**gng12a, Guanine nucleotide-binding protein subunit gamma, Danio rerio**

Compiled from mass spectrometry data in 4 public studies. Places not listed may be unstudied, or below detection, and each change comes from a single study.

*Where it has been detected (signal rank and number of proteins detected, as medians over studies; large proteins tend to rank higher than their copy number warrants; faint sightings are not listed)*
- atrium: #1400 of 5300 (1 study)
- eye: #1400 of 2700 (1 study)
- ventricle: #2400 of 5000 (1 study)
- larval trunk: #3300 of 5700 (1 study)
- PAC2 cells: #4200 of 6400 (1 study)